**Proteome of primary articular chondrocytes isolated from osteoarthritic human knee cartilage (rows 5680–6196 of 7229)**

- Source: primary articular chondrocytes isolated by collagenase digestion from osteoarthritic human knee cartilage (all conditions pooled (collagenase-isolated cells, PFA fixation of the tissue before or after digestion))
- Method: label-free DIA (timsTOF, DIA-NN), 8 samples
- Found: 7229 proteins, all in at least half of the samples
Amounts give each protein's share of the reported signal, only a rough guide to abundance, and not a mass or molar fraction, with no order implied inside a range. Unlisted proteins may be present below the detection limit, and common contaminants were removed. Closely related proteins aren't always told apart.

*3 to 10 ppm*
- AAGAB
- ABL1
- ABLIM1
- ADGRG6
- ADIRF
- AKAP17A
- AKTIP
- ALG13
- ALPL
- AMPH
- AMZ2
- ANAPC16
- ANKRD13D
- ANKRD17
- ANKRD35
- ANKRD54
- ANTXR2
- APAF1
- APBB2
- APLP2
- APP
- ARHGEF18
- ARNT
- ARSD
- ASB6
- ATAT1
- ATF7IP
- ATG2B
- ATG4C
- ATP11B
- ATP13A3
- ATP6V1G2
- AZGP1
- AZI2
- B4GAT1
- B9D2
- BAK1
- BAZ1A
- BBX
- BCL7B
- BIRC6
- BLTP2
- BLZF1
- BMAL1
- BMP2
- BORCS6
- BRD8
- BTBD1
- BTN2A1
- C16orf86
- C1orf21
- C1orf50
- C2CD2L
- C2orf49
- C7orf25
- CA1
- CACNA2D1
- CACTIN
- CADPS2
- CAMK1
- CAPN5
- CCDC102A
- CCDC12
- CCDC137
- CCNL1
- CDK13
- CDKN2B
- CDNF
- CDR2
- CDYL
- CEBPZ
- CEP170B
- CEP192
- CFAP298
- CFAP418
- CHD1
- CHD3
- CKS1B
- CLSTN1
- CNNM4
- CNOT11
- COA1
- COA6
- CORO7
- COX7A2L
- CPB2
- CRACD
- CTDP1
- CTDSPL
- CYB5D2
- CYP4X1
- DAPK3
- DAXX
- DCAF13
- DCK
- DDX60
- DENND5A
- DGAT1
- DHTKD1
- DHX40
- DHX57
- DIPK1A
- DNAAF5
- DNAJA4
- DOCK9
- DPAGT1
- DPH1
- DPH2
- DPH6
- DTX3
- DUSP22
- DVL1
- DYNC2I2
- DYNC2LI1
- DYSF
- EAF1
- EFCAB14
- EI24
- EPHA4
- ERBIN
- ERCC3
- ERN1
- EXTL1
- FABP4
- FAIM
- FAM107B
- FAM151B
- FAM171A1
- FAM76B
- FARP2
- FASTKD2
- FBXL7
- FBXO28
- FBXW2
- FBXW9
- FCF1
- FES
- FICD
- FKRP
- FMNL3
- FOSB
- FOXJ3
- FRMD6
- FYB1
- FZD8
- GAB1
- GADD45GIP1
- GALC
- GALNT17
- GANC
- GATC
- GBP1
- GCFC2
- GIGYF1
- GLI3
- GLRX2
- GNPTAB
- GPAT3
- GPATCH8
- GPN2
- GRAMD2B
- GSTCD
- GTF2H3
- GTF2H4
- GTPBP6
- HABP4
- HAUS8
- HCFC2
- HECTD4
- HELZ
- HEMK2
- HERPUD1
- HEXD
- HIVEP2
- HSD17B11
- HSDL1
- HYAL1
- HYCC1
- HYCC2
- ICMT
- IFT20
- IFT43
- IGFBP5
- IQSEC2
- IRAK1
- IRF2
- IRF9
- ISG20L2
- ITFG2
- ITGA3
- JAK2
- JMJD1C
- JMY
- JOSD2
- KANSL1
- KATNB1
- KATNIP
- KCNA6
- KCNK5
- KCTD10
- KCTD18
- KDM6A
- KHDC4
- KIAA0319L
- KIF16B
- KIFAP3
- KRIT1
- KRR1
- KTI12
- L2HGDH
- LBR
- LDAF1
- LDB1
- LDHD
- LGI4
- LHFPL6
- LPIN1
- LRP8
- LRRC8D
- LTV1
- LYRM4
- LZTS2
- MACO1
- MAD2L1
- MANBA
- MANEA
- MAP2K7
- MAP3K8
- MAPK12
- MAST4
- MATN4
- MCC
- MCM3
- MCTP2
- MEAF6
- MED12
- MED14
- MED16
- MED24
- MED25
- MED30
- MED4
- MED8
- METRNL
- MICOS13
- MID2
- MIDEAS
- MIGA1
- MLYCD
- MMAA
- MMP1
- MMTAG2
- MON1B
- MRPL18
- MRPL2
- MRPL28
- MRPL37
- MRPL4
- MRPL49
- MRPL51
- MRPS15
- MRPS33
- MRRF
- MSMP
- MTFMT
- MTIF2
- MTO1
- MTUS1
- MUC1
- NAA20
- NAA30
- NAA35
- NAAA
- NCOA3
- NDUFA7
- NDUFAF7
- NDUFB11
- NEIL2
- NEMP1
- NFKBIB
- NFKBIE
- NFRKB
- NFX1
- NID2
- NIP7
- NKRF
- NOP14
- NPRL3
- NR2F6
- NRBP2
- NSMCE1
- NT5C3A
- NT5DC3
- NUDT18
- OGFOD1
- OGFOD2
- OMD
- ORC2
- ORC3
- OSBPL11
- OSBPL6
- OTUD4
- OXA1L
- P4HA3
- PARP12
- PARP16
- PARS2
- PBLD
- PBX1
- PCBP3
- PCMTD1
- PDCD2
- PDCD2L
- PDE4B
- PDE8A
- PDLIM1
- PGS1
- PHAF1
- PHF23
- PHF6
- PI4KB
- PIAS1
- PIP4P2
- PKN3
- PKNOX1
- PLCXD3
- PLD1
- PLEKHG3
- PLEKHM2
- PMF1
- POLB
- POLR2J
- POLR3B
- POLR3E
- POU2F1
- PPIP5K1
- PPP1R13B
- PPP1R3C
- PPP4R3B
- PRKAA2
- PRKAR2B
- PRKCE
- PRKD2
- PRMT2
- PRMT3
- PRMT7
- PROS1
- PRXL2C
- PSMB10
- PSME3IP1
- PTEN
- PTPN13
- PVR
- PYROXD1
- RAB3IL1
- RASA2
- RASAL2
- RB1
- RBL2
- RCBTB2
- RCSD1
- REL
- RETREG2
- RFK
- RFX5
- RGP1
- RHOD
- RILPL2
- RIOK2
- RMDN2
- RMND1
- RNASE3
- RNASEH2B
- RND3
- RNF123
- RNF167
- RNF169
- RNF25
- RNF41
- RPL22L1
- RPP38
- RRP7A
- RXRB
- SAMD1
- SAMHD1
- SARAF
- SARDH
- SAYSD1
- SBNO1
- SCAI
- SCML2
- SELENOS
- SEMA3A
- SEMA3D
- SETDB1
- SFRP1
- SH3BP5L
- SHARPIN
- SIRT1
- SLC25A19
- SLC25A52/SLC25A51
- SLC35B1
- SLC35E2B
- SLC38A2
- SLC46A1
- SLC7A6OS
- SMAD5
- SMC2
- SMTN
- SNED1
- SNX14
- SNX15
- SORT1
- SPATA2
- SPHK2
- SPOUT1
- SRPK1
- SRR
- STARD3
- STARD4
- STAT2
- STK38
- STX10
- STX2
- SUGP1
- SUPT7L
- SYDE1
- SYTL4
- TAB2
- TAF5
- TAOK3
- TASOR2
- TBC1D20
- TBC1D2B
- TBC1D7
- TBP
- TCEAL1
- TDP2
- TEAD1
- TECPR2
- TEX2
- TFB2M
- TGFB2
- TGFBR1
- THADA
- TIMM21
- TIMM8A
- TIMP2
- TMEM161A
- TMEM65
- TNFAIP2
- TNFRSF10B
- TNFRSF1A
- TNIP1
- TNK2
- TNRC6C
- TRABD
- TRAF2
- TRAF3IP1
- TRAF3IP2
- TRAPPC2L
- TRIM27
- TRIM3
- TSC2
- TSPAN2
- TSPYL2
- TTC13
- TTC33
- TTC7B
- TTI1
- TTL
- TUT1
- TUT7
- UBE2L6
- ULK3
- UNK
- URGCP
- USF1
- USP19
- USP22
- USP25
- USP3
- USP30
- UTP25
- UTP6
- VIT
- VMA22
- VRK3
- VSNL1
- WAC
- WDR41
- WDR55
- WDSUB1
- WIZ
- WNK2
- XPA
- YEATS2
- YEATS4
- YES1
- YTHDF1
- ZC3H7A
- ZDHHC3
- ZFTRAF1
- ZFYVE9
- ZKSCAN1
- ZMAT2
- ZMYM2
- ZMYM3
- ZNF148
- ZNF280D
- ZNF593
- ZNF598
- ZNF609
- ZNF706
- ZNF768
- ZNFX1
- ZYG11B